Bos taurus CYB5A (Cytochrome b5)

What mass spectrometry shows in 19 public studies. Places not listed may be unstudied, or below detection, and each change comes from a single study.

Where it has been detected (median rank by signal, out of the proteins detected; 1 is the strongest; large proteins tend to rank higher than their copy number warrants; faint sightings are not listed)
  liver	rank 68 of 720 (1 study)
  foodcrust	rank 54 of 230 (1 study)
  cumulus cells	rank 210 of 2100 (1 study)
  8-12 cell embryo	rank 240 of 1600 (1 study)
  embryo	rank 260 of 1700 (1 study)
  4-6 cell embryo	rank 300 of 1600 (1 study)
  kidney	rank 570 of 5200 (1 study)
  testis	rank 530 of 4400 (1 study)
  granulosa cells	rank 780 of 4100 (1 study)
  rumen wall	rank 330 of 560 (1 study)
  corpus luteum	rank 600 of 1700 (1 study)
  submandibular gland	rank 850 of 3100 (1 study)
  anterior pituitary	rank 1300 of 3800 (1 study)
  MDBK cells (Bos taurus with Caprine alphaherpesvirus 1)	rank 1200 of 3100 (1 study)
  blastocyst	rank 1000 of 2200 (2 studies, 700 to 1400)
  rumen epithelium	rank 1200 of 3000 (1 study)
  MDBK cells	rank 1300 of 3100 (1 study)
  endometrial epithelial cells	rank 1000 of 1700 (1 study)
  arcuate nucleus	rank 2100 of 4300 (1 study)

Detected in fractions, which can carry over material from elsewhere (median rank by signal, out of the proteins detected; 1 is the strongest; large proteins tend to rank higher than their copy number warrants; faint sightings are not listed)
  liver, membranes	rank 3 of 1000 (1 study)
  heart, mitochondria	rank 470 of 3500 (1 study)
  rod outer segments, membranes	rank 880 of 2900 (1 study)

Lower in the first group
  blastocyst vs 8-12 cell stage, in pools of 4 in vivo-developed embryos from Holstein donor cows: 3.7× (n=4)